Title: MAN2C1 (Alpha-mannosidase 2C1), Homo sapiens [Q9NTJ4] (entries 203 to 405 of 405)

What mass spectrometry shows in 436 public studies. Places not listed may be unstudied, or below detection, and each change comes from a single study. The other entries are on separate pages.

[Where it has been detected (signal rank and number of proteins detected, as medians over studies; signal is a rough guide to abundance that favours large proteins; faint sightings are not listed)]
- HMEC-1 cells	rank 2200 of 3300 (1 study)
- monocyte-derived mature dendritic cells	rank 2400 of 3900 (1 study)
- retinal pigment epithelium	rank 3300 of 7100 (1 study)
- ovarian tumor	rank 3300 of 7300 (3 studies, 3100 to 4500)
- UPMD2 cells	rank 2200 of 3200 (1 study)
- H9 embryonic stem cells	rank 2600 of 4600 (1 study)
- pelvis	rank 2900 of 5400 (1 study)
- iPSC-derived microglia	rank 3200 of 6700 (2 studies, 2700 to 3800)
- peripheral blood AML blasts	rank 3000 of 5500 (1 study)
- VCaP cells	rank 3400 of 7100 (1 study)
- Panc 10.05 cells	rank 3000 of 5500 (1 study)
- CD4+ CAR-T cells	rank 2900 of 5100 (1 study)
- bronchial epithelial cells	rank 3000 of 5500 (1 study)
- prefrontal cortex	rank 3700 of 8500 (1 study)
- DLD-1 cells	rank 3600 of 8100 (2 studies, 2900 to 4400)
- carotid atherosclerotic plaque	rank 2700 of 4400 (1 study)
- Hs 578T cells	rank 3000 of 5500 (1 study)
- MCF10A cells	rank 3500 of 7500 (2 studies, 3400 to 3700)
- femoral artery	rank 2400 of 3600 (1 study)
- breast	rank 3300 of 6600 (2 studies, 2600 to 4000)
- hepatocyte spheroids	rank 2500 of 3700 (1 study)
- MM.1S cells	rank 3100 of 5900 (5 studies, 1100 to 5200)
- bronchial epithelial cells (Homo sapiens with Severe acute respiratory syndrome-related coronavirus)	rank 3000 of 5400 (1 study)
- monocyte-derived mature dendritic cells (Homo sapiens with Human alphaherpesvirus 1)	rank 2600 of 3900 (1 study)
- DAOY cells	rank 3200 of 5900 (2 studies, 3100 to 3200)
- peripheral blood mononuclear cells	rank 3200 of 6100 (4 studies, 2300 to 4500)
- iPSC-derived neural cells	rank 3800 of 8300 (1 study)
- monocyte-derived macrophages	rank 3100 of 5800 (2 studies, 3000 to 3300)
- right atrial appendage	rank 2600 of 3900 (1 study)
- SK-BR-3 cells	rank 3100 of 5600 (1 study)
- colon goblet cells	rank 3500 of 6800 (1 study)
- temporal cortex	rank 3100 of 5300 (1 study)
- neutrophils	rank 2700 of 3900 (2 studies, 2000 to 3300)
- mesangial cells	rank 3500 of 6800 (1 study)
- PNT1A cells	rank 3100 of 5300 (1 study)
- HAP1 cells	rank 3600 of 7100 (6 studies, 1300 to 5400)
- patient-derived tumoroids	rank 3500 of 6600 (1 study)
- bronchial epithelial cells (Homo sapiens with Severe acute respiratory syndrome coronavirus 2)	rank 3100 of 5400 (1 study)
- skull	rank 3000 of 5100 (1 study)
- lung microvascular endothelial cells	rank 2900 of 4600 (1 study)
- AsPC-1 cells	rank 3500 of 6700 (1 study)
- pelvis bone marrow	rank 3200 of 5500 (1 study)
- macrophages	rank 2700 of 3900 (1 study)
- exocrine pancreas parenchyma	rank 3300 of 5900 (1 study)
- PC-3 cells	rank 3100 of 5200 (5 studies, 630 to 4900)
- iPSC-derived retinal pigment epithelium	rank 3800 of 7600 (1 study)
- THP-1 macrophages	rank 3300 of 5600 (3 studies, 2700 to 3800)
- lung tumor	rank 3000 of 4700 (1 study)
- vertebra	rank 3300 of 5700 (1 study)
- MCF-7 cells	rank 3600 of 6600 (10 studies, middle half 2300 to 3900)
- CD34+ hematopoietic stem/progenitor cells	rank 3700 of 7000 (1 study)
- iPSC-derived astrocytes (Homo sapiens with JC polyomavirus)	rank 3900 of 7600 (1 study)
- BE(2)-C cells	rank 3900 of 7400 (1 study)
- iPSC-derived cardiomyocytes	rank 3700 of 6500 (3 studies, 2600 to 4500)
- NCI-H929 cells	rank 4200 of 8500 (1 study)
- prostate cancer organoids	rank 3800 of 7100 (1 study)
- dermal fibroblasts	rank 3500 of 5800 (3 studies, 2900 to 4700)
- cerebral organoids	rank 3800 of 6800 (5 studies, 1100 to 4700)
- ARPE-19 cells	rank 4200 of 8300 (1 study)
- HEK293 cells	rank 4000 of 7700 (10 studies, middle half 2900 to 4900)
- JJN-3 cells	rank 4200 of 8400 (1 study)
- SK-N-BE(2) cells	rank 4000 of 7600 (1 study)
- THP-1 macrophages (Homo sapiens with Vaccinia virus)	rank 3900 of 7200 (1 study)
- transplanted colon organoids	rank 3800 of 6700 (1 study)
- pancreatic stroma	rank 3400 of 5300 (1 study)
- leukemic stem/progenitor cells	rank 4100 of 7800 (1 study)
- dentate gyrus	rank 3300 of 4900 (1 study)
- HEK293 Flp-In cells	rank 4300 of 8400 (1 study)
- breast tumor	rank 3900 of 6700 (1 study)
- Ewing sarcoma xenograft tumors (Homo sapiens with Mus musculus)	rank 3500 of 5600 (1 study)
- intestinal epithelial cell monolayers	rank 3500 of 5500 (1 study)
- mobilized peripheral blood CD34+ cells	rank 4400 of 8300 (1 study)
- fibroblasts	rank 3700 of 6000 (2 studies, 2600 to 4900)
- enteroids	rank 3800 of 6300 (1 study)
- KBM-7 cells	rank 4200 of 7500 (1 study)
- hTERT RPE-1 cells	rank 4100 of 7100 (1 study)
- MDA-MB-231-LM2 cells	rank 3700 of 5600 (1 study)
- brain organoids (Homo sapiens with Oropouche virus)	rank 3600 of 5200 (1 study)
- iPSC-derived astrocytes	rank 4100 of 6900 (3 studies, 1900 to 4500)
- kidney tubular epithelial cells	rank 4800 of 9200 (1 study)
- MDA-MB-231 cells	rank 4000 of 6300 (4 studies, 270 to 5600)
- placenta barrier model	rank 4200 of 7000 (1 study)
- A549-hACE2 cells	rank 4100 of 6700 (1 study)
- A549-hACE2 cells (Homo sapiens with Severe acute respiratory syndrome coronavirus 2)	rank 4100 of 6700 (1 study)
- bone marrow plasma cells	rank 4000 of 5900 (1 study)
- colon organoids	rank 4400 of 7500 (1 study)
- mesenchymal stem cells	rank 4300 of 6900 (2 studies, 3800 to 4800)
- cultured cancer cells	rank 4700 of 8300 (1 study)
- GSC456 glioblastoma stem cells	rank 4300 of 7000 (1 study)
- Calu-3 cells	rank 4500 of 7400 (2 studies, 3800 to 5200)
- IMR-90 cells	rank 4500 of 7500 (1 study)
- NCI-H1568 cells	rank 4400 of 7200 (1 study)
- Huh7 cells	rank 4700 of 8200 (3 studies, 2300 to 7000)
- microglia	rank 4500 of 7200 (1 study)
- esophagus	rank 4100 of 6000 (1 study)
- Ramos cells	rank 4300 of 6600 (1 study)
- T47D cells	rank 4400 of 6900 (1 study)
- cholangiocytes	rank 4600 of 7500 (1 study)
- liver sinusoidal endothelial cells	rank 4400 of 6800 (1 study)
- skin tumor	rank 4300 of 6500 (1 study)
- MIA PaCa-2 cells	rank 5000 of 8600 (1 study)
- cardiac organoids	rank 4400 of 6600 (1 study)
- K029A cells	rank 4400 of 6600 (1 study)
- hepatic stellate cells	rank 4400 of 6400 (1 study)
- fibroblasts (Homo sapiens with Murine respirovirus)	rank 4800 of 7300 (1 study)
- MelJuSo cells	rank 4700 of 6700 (1 study)
- embryoid bodies	rank 4900 of 7200 (1 study)
- T-REx-293 cells	rank 5600 of 8900 (1 study)
- MDA-MB-468 cells	rank 5400 of 8200 (2 studies, 3800 to 7000)
- lymphoma cell lines	rank 5800 of 9100 (1 study)
- NALM-6 cells	rank 5500 of 8100 (1 study)
- SU.86.86 cells	rank 5500 of 7900 (1 study)
- iPSC-derived dopaminergic neurons	rank 5900 of 8800 (1 study)
- lentoid bodies	rank 6000 of 8700 (1 study)
- SK-MEL-28 cells	rank 7200 of 11000 (1 study)

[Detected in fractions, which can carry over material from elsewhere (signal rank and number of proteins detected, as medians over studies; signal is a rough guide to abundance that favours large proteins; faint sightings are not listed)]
- Brodmann area 39 cortex, sarkosyl-insoluble fraction	rank 170 of 1200 (1 study)
- angular gyrus, sarkosyl-insoluble fraction	rank 1200 of 7500 (1 study)
- LS1034 cells, culture medium	rank 1300 of 5700 (1 study)
- retina, lysis buffer extract	rank 1300 of 4400 (1 study)

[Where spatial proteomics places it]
- cytosol	U2OS cells, NCI-H2009 cells, HEK293 cells, iNeurons, A549 cells

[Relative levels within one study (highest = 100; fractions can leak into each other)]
- ML-2 cells 100, SD-1 cells 74, ME-1 cells 68, SKM-1 cells 52, down to PLB-985 cells 14
- TT cells 100, COR-L24 cells 77, SU.86.86 cells 17, KYSE-270 cells 13
- 2102Ep cells 100, embryonic stem cells 65
- SK-N-AS cells 100, CAL-33 cells 73, Jurkat cells 58, HEK293T cells 30
- Panc 10.05 cells 100, AsPC-1 cells 84, HPAC cells 33, MIA PaCa-2 cells 28, down to PANC-1 cells 19
- PH5CH-LTm cells 100, PH5CM-LTb1 cells 89, PLC/PRF/5 cells 69, SNU-182 cells 67, down to Hep3B cells 33

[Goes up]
- human Calu-3 cells | SARS-CoV-2 infection (24 h) vs mock | 1.7x (n=3)
- engineered cardiac microtissues from human embryonic stem cell-derived cardiomyocytes and fibroblasts | hESC-macrophage engraftment vs no macrophages, day 3 | 2.3x (n=7)
- human cerebral organoids derived from stem cells | day 25 vs day 0 of differentiation | 1.8x (n=4)
- human cerebral organoids derived from stem cells | day 70 vs day 0 of differentiation | 1.7x (n=4)
- human cerebral organoids derived from stem cells | day 120 vs day 0 of differentiation | 1.9x (n=4)
- cultured human cells (FamC set) | Torin vs DMSO | 1.3x (n=4)
- normal human dermal fibroblasts cultured in vitro | conversion into adipocyte-like cells vs non-converted fibroblasts | 7.2x (n=6)
- embryoid bodies differentiated from human hi12 iPSCs vs human hi12 induced pluripotent stem cells | embryoid bodies vs iPSCs | 1.3x (n=3)
- embryoid bodies differentiated from human H9 embryonic stem cells vs human H9 embryonic stem cells | embryoid body differentiation vs undifferentiated stem cells | 1.3x (n=3)
- human HEK293 cells | ATP5F1B knockout vs wild type | 1.9x (n=3)
- human HEK cells with inducible His-tagged SPG7 | doxycycline-induced SPG7 E409Q vs uninduced (DMSO) | 1.7x (n=5)
- human HEK293T cells | ATP5PD knockout vs wild type | 1.6x (n=3)
- human Huh7 cells | 10 µM DUBTAC A1 (48 h) vs DMSO | 1.7x (n=3)
- proliferative early-passage human IMR90 lung fibroblasts | serum starvation (0.01% FBS, 1 day) vs complete medium | 1.6x (n=3)
- human hiPSC-derived Ngn2-induced neurons vs human hiPSCs | Ngn2-induced neurons (18 days) vs hiPSCs | 3.8x (n=2)
- H9 human embryonic stem cells differentiating into induced neurons by NGN2 induction | day 4 vs day 0 of neuronal differentiation | 1.4x (n=2)
- H9 human embryonic stem cells differentiating into induced neurons by NGN2 induction | day 6 vs day 0 of neuronal differentiation | 1.6x (n=2)
- H9 human embryonic stem cells differentiating into induced neurons by NGN2 induction | day 8 vs day 0 of neuronal differentiation | 1.9x (n=2)
- H9 human embryonic stem cells differentiating into induced neurons by NGN2 induction | day 10 vs day 0 of neuronal differentiation | 1.6x (n=2)
- H9 human embryonic stem cells differentiating into induced neurons by NGN2 induction | day 12 vs day 0 of neuronal differentiation | 1.6x (n=2)
- human iPSC-derived cells carrying doxycycline-inducible NGN2, cultured feeder-free | day 7 of neuronal induction vs undifferentiated iPSCs | 2.3x (n=3)
- human iPSC-derived cells carrying doxycycline-inducible NGN2, cultured feeder-free | day 14 of neuronal induction vs undifferentiated iPSCs | 2.3x (n=3)
- human iPSC-derived cardiomyocytes | day 60 vs day 5 of maturation, wild type | 5.5x (n=3)
- human iPSC-derived cardiomyocytes | day 60 vs day 5 of maturation, cTnC D65A mutant | 8.7x (n=3)
- human induced pluripotent stem cells differentiated into keratinocytes in culture | day 17 of differentiation vs day 0 | 1.5x (n=5)
- human Ff-I01 iPSCs differentiated into hepatocyte-like cells in 2D culture | day 4 of differentiation vs day 0 iPSCs | 7.8x (n=2)
- human Ff-I01 iPSCs differentiated into hepatocyte-like cells in 2D culture | day 21 of differentiation vs day 0 iPSCs | 5.4x (n=3)
- immortalized human KM155C25 skeletal muscle satellite cells | differentiation day 2 (48 h) vs proliferating myoblasts (day -1) | 1.3x (n=3)
- immortalized human KM155C25 skeletal muscle satellite cells | differentiation day 3 (72 h) vs proliferating myoblasts (day -1) | 1.5x (n=3)
- immortalized human KM155C25 skeletal muscle satellite cells | differentiation day 4 (96 h) vs proliferating myoblasts (day -1) | 1.6x (n=3)
- human MDA-MB-231 triple-negative breast cancer cells | radioresistant vs parental (radiosensitive) | 1.8x (n=3)
- WHO grade I meningioma tumour tissue from patients | formalin-fixed paraffin-embedded vs fresh frozen preservation | 1.7x (n=8)
- extracellular vesicles secreted by human MOLM-14 acute myeloid leukemia cells | 100 nM crenolanib vs DMSO control | 1.5x (n=3)
- extracellular vesicles secreted by human MOLM-14 acute myeloid leukemia cells | 10 nM crenolanib plus 50 nM HPI-1 vs DMSO control | 1.5x (n=3)
- primary human myotubes differentiated in culture from skeletal muscle myoblasts in serum-free medium | day 10 vs day 1 of differentiation, without IGF1 | 2.8x (n=4)
- formalin-fixed paraffin-embedded pancreas tissue from people | pancreatic ductal adenocarcinoma vs normal | 2.2x (n=9)
- pancreatic cells differentiated in vitro from human embryonic stem cell line HUES8 | day 59 duct-like organoids vs day 13 pancreatic progenitors | 2x (n=3)
- human ReNcell neural stem cells differentiated into neurons | day 3 vs day 0 of neuronal induction, 2D culture | 1.6x (n=2)
- human ReNcell neural stem cells differentiated into neurons | day 8 vs day 0 of neuronal induction, 2D culture | 2.8x (n=2)
- human ReNcell neural stem cells differentiated into neurons | day 18 vs day 0 of neuronal induction, 2D culture | 2.9x (n=2)
- human ReNcell neural stem cells differentiated into neurons | day 3 vs day 0 of neuronal induction, 3D culture | 1.5x (n=2); this study has 2 more such comparisons
- human SH-SY5Y neuroblastoma cells | differentiated vs undifferentiated, wild type | quantified only in Diff WT (n=3)
- human SH-SY5Y neuroblastoma cells | retinoic acid then retinoic acid plus TPA in 10% FBS for 6 days vs undifferentiated | 1.9x (n=3)
- human SH-SY5Y neuroblastoma cells | retinoic acid in 3% FBS for 6 days vs undifferentiated | 1.9x (n=3)
- human SH-SY5Y neuroblastoma cells | differentiation for 10 days vs undifferentiated, wild type | 1.7x (n=3)
- skin tape strips from adults with moderate-to-severe atopic dermatitis, abrocitinib arm | abrocitinib 4 weeks vs before treatment, lesional skin | 1.8x (n=11)
- human SK-MEL-2 melanoma cells | CDS2 knockout vs control sgRNA | 1.6x (n=4)
- PMA-differentiated human THP-1 macrophages vs human THP-1 cells | PMA-differentiated M0 macrophages vs undifferentiated THP-1 monocytes | 1.7x (n=3)

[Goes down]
- human oocytes and preimplantation embryos from clinically discarded material | 2-cell embryo vs germinal vesicle oocyte | 5.1x (n=2)
- BRAF-inhibitor-resistant human A375R melanoma cells selected with PLX4032 vs human A375 melanoma cells | BRAF-inhibitor-resistant A375R vs parental A375, both DMSO-treated | quantified only in A375 DMSO (n=4)
- primary B cells isolated from human peripheral blood and cultured | EBV infection (7 days) vs uninfected | 1.9x (n=3)
- pan-cytokeratin-positive keratinocytes laser-microdissected from FFPE skin biopsies of people | toxic epidermal necrolysis vs healthy skin | 1.6x (n=5)
- human HEK293T cells | chronic heat stress 39 °C for 4 days vs 37 °C, wild type | 1.5x (n=3)
- human HEK293T cells | chronic heat stress 39 °C for 4 days vs 37 °C, Hsp90α knockout | 1.7x (n=3)
- proliferative early-passage human IMR90 lung fibroblasts | DMAG-17 (3 days) vs untreated | 1.7x (n=3)
- human induced pluripotent stem cells 201B7 vs human dermal fibroblasts HDF1388 in culture | iPSC 201B7 vs parental dermal fibroblasts | 1.6x (n=3)
- human KOLF2.1J iPSCs differentiated into neurons in culture | day 10 of neuronal differentiation vs undifferentiated iPSCs | 2.4x (n=5)
- liver tissue from patients with hepatocellular carcinoma | hepatocellular carcinoma tumor vs adjacent non-tumor tissue | 1.8x (n=124)
- formalin-fixed paraffin-embedded liver tissue from patients with hepatocellular carcinoma | lymphocyte-rich hepatocellular carcinoma vs adjacent normal tissue | 1.9x (n=13)
- immune cell-depleted cell pellets (tumor, hepatocyte and stromal cells) from liver tissue of patients with hepatocellular carcinoma | hepatocellular carcinoma tumor vs adjacent non-tumorous liver | 1.9x (n=29)
- cytosolic fraction of human MB135 myoblasts with inducible PABPN1 Ala16 | doxycycline-induced expanded PABPN1 (Ala16) vs vehicle | 1.8x (n=3)
- human MCF7 breast cancer cells | tamoxifen-resistant (TAMR) vs parental, both serum-starved and unstimulated | 2.3x (n=3)
- human MCF7 breast cancer cells | tamoxifen-resistant (TAMR) cells with 4-hydroxytamoxifen vs parental cells in normal medium | 1.9x (n=3)
- human MDA-MB-231 triple-negative breast cancer cells | cisplatin-resistant vs cisplatin-sensitive | 4.2x (n=3)
- human PSN1 pancreatic cancer cells | JNJ-64619178 plus indisulam (96 h) vs DMSO | 1.5x (n=8)
- human U251 glioblastoma cells under continuous temozolomide treatment | temozolomide for 6 days vs untreated | 1.5x (n=5)

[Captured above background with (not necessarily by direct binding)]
- BioID proximity-labelled proteins from human T-REx HEK293 cells | NS4B BioID vs negative control | 4.5x (n=4)

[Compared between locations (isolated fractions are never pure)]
- Homo sapiens A549 cells | late vs early endosomes, infected without amphotericin B | 2.3x higher (n=3)
- extracellular vesicles isolated by density gradient from postmortem brain tissue of individuals with Alzheimer's disease | density fraction 4 (endo-lysosomal-enriched EVs) vs fraction 1 (plasma membrane-enriched EVs) | 1.6x lower (n=8)
- Homo sapiens CD4+ T cells | nucleus vs cytosol, resting cells | 2.7x lower (n=3)
- Homo sapiens CD4+ T cells | membrane/organelle fraction vs cytosol, resting cells | 2.5x lower (n=3)
- conditioned medium of human DiFi colorectal cancer cells | exomeres vs extracellular vesicle pellet, 2D culture | quantified only in Exomere 2D (n=3)
- conditioned medium of human DiFi colorectal cancer cells | supermeres vs extracellular vesicle pellet, 3D culture | quantified only in EV pellet 3D (n=3)
- Homo sapiens | embryonic stem cells vs foreskin fibroblasts | quantified only in hESCs (n=3)
- Homo sapiens | hepatic stellate cells vs hepatocytes | 4.6x lower (n=3)
- Homo sapiens | liver sinusoidal endothelial cells vs hepatocytes | 3.6x lower (n=3)
- human neural stem cells | nucleus vs cytosol | 1.9x lower (n=4)